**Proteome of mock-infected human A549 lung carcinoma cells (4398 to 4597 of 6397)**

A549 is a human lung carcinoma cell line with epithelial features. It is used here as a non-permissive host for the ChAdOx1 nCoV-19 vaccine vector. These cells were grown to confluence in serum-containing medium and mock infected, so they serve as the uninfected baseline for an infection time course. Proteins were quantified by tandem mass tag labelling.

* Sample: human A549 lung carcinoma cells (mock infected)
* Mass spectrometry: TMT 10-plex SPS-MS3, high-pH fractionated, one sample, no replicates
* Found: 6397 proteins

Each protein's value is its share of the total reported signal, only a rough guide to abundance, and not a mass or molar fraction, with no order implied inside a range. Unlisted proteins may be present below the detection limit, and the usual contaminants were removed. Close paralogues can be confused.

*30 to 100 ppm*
* tRNA-specific adenosine deaminase 1 (ADAT1)
* 2-aminoethanethiol dioxygenase (ADO)
* Ankyrin repeat domain-containing protein 54 (ANKRD54)
* Caspase-7 (CASP7)
* Leucine-rich repeat transmembrane protein CCDC168 (CCDC168)
* Centrosomal protein 43 (CEP43)
* Chromosome transmission fidelity protein 8 homolog (CHTF8)
* H(+)/Cl(-) exchange transporter 7 (CLCN7)
* Collagen alpha-2(V) chain (COL5A2)
* COMM domain-containing protein 10 (COMMD10)
* Copine-7 (CPNE7)
* Death domain-containing protein CRADD (CRADD)
* CUE domain-containing protein 1 (CUEDC1)
* DDRGK domain-containing protein 1 (DDRGK1)
* Diacylglycerol O-acyltransferase 1 (DGAT1)
* Deoxyribonuclease-2-alpha (DNASE2)
* Ethanolamine kinase 1 (ETNK1)
* Fumarylacetoacetase (FAH)
* Protein FAM234A (FAM234A)
* Guanine nucleotide-binding protein subunit beta-like protein 1 (GNB1L)
* GPN-loop GTPase 1 (GPN1)
* Kinesin-like protein KIF16B (KIF16B)
* Kinesin-like protein KIF3C (KIF3C)
* Kinesin-like protein KIF7 (KIF7)
* NADH-ubiquinone oxidoreductase chain 5 (MT-ND5)
* Myotubularin-related protein 9 (MTMR9)
* Matrix-remodeling-associated protein 7 (MXRA7)
* Peroxisome proliferator-activated receptor gamma coactivator-related protein 1 (PPRC1)
* R3H domain-containing protein 1 (R3HDM1)
* Ras-related protein Rab-24 (RAB24)
* RAF proto-oncogene serine/threonine-protein kinase (RAF1)
* Ras association domain-containing protein 3 (RASSF3)
* Ras and Rab interactor 1 (RIN1)
* Ribosomal protein S6 kinase delta-1 (RPS6KC1)
* Semaphorin-4C (SEMA4C)
* Small glutamine-rich tetratricopeptide repeat-containing protein beta (SGTB)
* Signal-induced proliferation-associated protein 1 (SIPA1)
* Sorting nexin-33 (SNX33)
* Spindlin-1 (SPIN1)
* Spindlin interactor and repressor of chromatin-binding protein (SPINDOC)
* Transcription elongation factor SPT4 (SUPT4H1)
* Synaptojanin-2 (SYNJ2)
* E3 ubiquitin-protein ligase synoviolin (SYVN1)
* TNFAIP3-interacting protein 2 (TNIP2)
* TRAF3-interacting protein 1 (TRAF3IP1)
* 18S rRNA aminocarboxypropyltransferase (TSR3)
* Thioredoxin domain-containing protein 15 (TXNDC15)
* Peroxisomal leader peptide-processing protease (TYSND1)
* UBX domain-containing protein 2A (UBXN2A)
* Ubiquitin carboxyl-terminal hydrolase 22 (USP22)
* Vacuolar protein sorting-associated protein 26C (VPS26C)
* Vam6/Vps39-like protein (VPS39)
* WD repeat and FYVE domain-containing protein 3 (WDFY3)

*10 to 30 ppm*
* Mth938 domain-containing protein (AAMDC)
* sn-1-specific diacylglycerol lipase ABHD11 (ABHD11)
* Activator of basal transcription 1 (ABT1)
* Acyl-coenzyme A thioesterase 8 (ACOT8)
* A-kinase anchor protein 11 (AKAP11)
* Delta-aminolevulinic acid dehydratase (ALAD)
* Nucleic acid dioxygenase ALKBH1 (ALKBH1)
* AMMECR1-like protein (AMMECR1L)
* Anaphase-promoting complex subunit 10 (ANAPC10)
* Androgen receptor (AR)
* AT-rich interactive domain-containing protein 4A (ARID4A)
* ADP-ribosylation factor-like protein 15 (ARL15)
* Autophagy-related protein 2 homolog B (ATG2B)
* Atrophin-1 (ATN1)
* ATP synthase F(1) complex subunit delta, mitochondrial (ATP5F1D)
* Phospholipid-transporting ATPase IC (ATP8B1)
* Calpain-7 (CAPN7)
* Caspase-2 (CASP2)
* Cyclin-dependent kinase inhibitor 1B (CDKN1B)
* Centromere protein H (CENPH)
* Centrosomal protein of 192 kDa (CEP192)
* Calcium and integrin-binding protein 1 (CIB1)
* CDGSH iron-sulfur domain-containing protein 1 (CISD1)
* Creatine kinase U-type, mitochondrial (CKMT1A)
* Collagen alpha-2(IV) chain (COL4A2)
* Collagen alpha-1(VII) chain (COL7A1)
* Cytokine receptor-like factor 3 (CRLF3)
* Spliceosome-associated protein CWC27 homolog (CWC27)
* Uncharacterized protein CXorf38 (CXorf38)
* Cytochrome b-245 light chain (CYBA)
* mRNA-decapping enzyme 1B (DCP1B)
* Dihydroorotate dehydrogenase (quinone), mitochondrial (DHODH)
* Mitochondrial import inner membrane translocase subunit TIM14 (DNAJC19)
* Deoxynucleotidyltransferase terminal-interacting protein 1 (DNTTIP1)
* Protein DPCD (DPCD)
* Dipeptidyl peptidase 8 (DPP8)
* Erythroid differentiation-related factor 1 (EDRF1)
* eIF-2-alpha kinase GCN2 (EIF2AK4)
* Elongator complex protein 5 (ELP5)
* Epidermal growth factor receptor kinase substrate 8-like protein 3 (EPS8L3)
* DNA excision repair protein ERCC-6 (ERCC6)
* Protein phosphatase EYA3 (EYA3)
* Protein FAM89A (FAM89A)
* F-box only protein 17 (FBXO17)
* F-box/WD repeat-containing protein 11 (FBXW11)
* Filamin-A-interacting protein 1 (FILIP1)
* Folliculin (FLCN)
* Protein FRG1 (FRG1)
* Glutamyl-tRNA(Gln) amidotransferase subunit B, mitochondrial (GATB)
* Glucosamine-6-phosphate deaminase 2 (GNPDA2)
* Vesicle transport protein GOT1B (GOLT1B)
* Protein GPR107 (GPR107)
* General transcription factor IIH subunit 3 (GTF2H3)
* Putative GTP-binding protein 6 (GTPBP6)
* Hepatitis A virus cellular receptor 1 (HAVCR1)
* E3 ubiquitin-protein ligase HECTD3 (HECTD3)
* Iron-sulfur cluster co-chaperone protein HscB (HSCB)
* Iron-sulfur cluster assembly factor IBA57, mitochondrial (IBA57)
* Intraflagellar transport protein 80 homolog (IFT80)
* Insulin receptor substrate 1 (IRS1)
* Kelch repeat and BTB domain-containing protein 2 (KBTBD2)
* BTB/POZ domain-containing protein KCTD15 (KCTD15)
* Dyslexia-associated protein KIAA0319-like protein (KIAA0319L)
* Kelch-like protein 11 (KLHL11)
* Outer kinetochore KNL1 complex subunit KNL1 (KNL1)
* Low-density lipoprotein receptor-related protein 1B (LRP1B)
* Low-density lipoprotein receptor-related protein 5 (LRP5)
* Leucine-rich repeat-containing protein 58 (LRRC58)
* U6 snRNA-associated Sm-like protein LSm1 (LSM1)
* LysM and putative peptidoglycan-binding domain-containing protein 2 (LYSMD2)
* Microtubule-associated protein RP/EB family member 3 (MAPRE3)
* Methylcrotonoyl-CoA carboxylase subunit alpha, mitochondrial (MCCC1)
* Mediator of RNA polymerase II transcription subunit 18 (MED18)
* Mediator of RNA polymerase II transcription subunit 22 (MED22)
* 12S rRNA N(4)-cytidine methyltransferase METTL15 (METTL15)
* E3 ubiquitin-protein ligase MIB1 (MIB1)
* GATOR2 complex protein MIOS (MIOS)
* Small ribosomal subunit protein bS16m (MRPS16)
* Methionyl-tRNA formyltransferase, mitochondrial (MTFMT)
* NEDD4-binding protein 1 (N4BP1)
* N-alpha-acetyltransferase 40 (NAA40)
* Cytoplasmic protein NCK2 (NCK2)
* Neogenin (NEO1)
* GTPase NRas (NRAS)
* 5-cytosine rRNA methyltransferase NSUN4 (NSUN4)
* 7-methylguanosine phosphate-specific 5'-nucleotidase (NT5C3B)
* 8-oxo-dGDP phosphatase NUDT18 (NUDT18)
* Platelet-activating factor acetylhydrolase 2, cytoplasmic (PAFAH2)
* cGMP-inhibited 3',5'-cyclic phosphodiesterase 3A (PDE3A)
* [Pyruvate dehydrogenase (acetyl-transferring)] kinase isozyme 3, mitochondrial (PDK3)
* Phosphatase and actin regulator 2 (PHACTR2)
* Phagosome assembly factor 1 (PHAF1)
* Membrane-associated phosphatidylinositol transfer protein 1 (PITPNM1)
* DNA polymerase epsilon subunit 4 (POLE4)
* DNA polymerase subunit gamma-2 (POLG2)
* Protein phosphatase 1 regulatory subunit 16A (PPP1R16A)
* Proline-rich protein 3 (PRR3)
* Proteasome assembly chaperone 4 (PSMG4)
* Prostate tumor-overexpressed gene 1 protein (PTOV1)
* Protein tyrosine phosphatase type IVA 2 (PTP4A2)
* DNA repair protein RAD51 homolog 1 (RAD51)
* Ras-related protein Rap-2b (RAP2B)
* Retinoblastoma-like protein 2 (RBL2)
* RCC1-like G exchanging factor-like protein (RCC1L)
* Arginine-glutamic acid dipeptide repeats protein (RERE)
* Rho-related GTP-binding protein RhoC (RHOC)
* Ras and Rab interactor 2 (RIN2)
* Ribonuclease P protein subunit p25 (RPP25)
* RING finger and SPRY domain-containing protein 1 (RSPRY1)
* Rotatin (RTTN)
* NAD(+) hydrolase SARM1 (SARM1)
* Syndecan-4 (SDC4)
* Selenoprotein F (SELENOF)
* Semaphorin-4B (SEMA4B)
* Septin-8 (SEPTIN8)
* Neuroserpin (SERPINI1)
* Paired amphipathic helix protein Sin3b (SIN3B)
* Mitochondrial glutathione transporter SLC25A40 (SLC25A40)
* Solute carrier family 35 member F6 (SLC35F6)
* Nuclear autoantigen Sp-100 (SP100)
* Signal peptidase complex subunit 3 (SPCS3)
* Protein SPT2 homolog (SPTY2D1)
* Transgelin-3 (TAGLN3)
* Tax1-binding protein 3 (TAX1BP3)
* Teneurin-3 (TENM3)
* TGF-beta receptor type-2 (TGFBR2)
* Serine/threonine-protein kinase tousled-like 1 (TLK1)
* Protein TMED8 (TMED8)
* Tumor necrosis factor alpha-induced protein 8 (TNFAIP8)
* Tumor necrosis factor receptor superfamily member 10A (TNFRSF10A)
* Trafficking protein particle complex subunit 2 (TRAPPC2)
* Transcription intermediary factor 1-alpha (TRIM24)
* E3 ubiquitin-protein ligase TRIM4 (TRIM4)
* Tetratricopeptide repeat protein 33 (TTC33)
* Golgi apparatus membrane protein TVP23 homolog C (TVP23C)
* UDP-N-acetylhexosamine pyrophosphorylase-like protein 1 (UAP1L1)
* Ubiquitin-protein ligase E3B (UBE3B)
* Ubiquitin-like protein 5 (UBL5)
* Uridine-cytidine kinase-like 1 (UCKL1)
* Serine/threonine-protein kinase ULK3 (ULK3)
* Ubiquitin carboxyl-terminal hydrolase 25 (USP25)
* WW domain-containing adapter protein with coiled-coil (WAC)
* WD repeat-containing protein 54 (WDR54)
* WD repeat-containing protein 91 (WDR91)
* WD repeat, SAM and U-box domain-containing protein 1 (WDSUB1)
* Protein YIPF5 (YIPF5)
* Threonylcarbamoyl-AMP synthase (YRDC)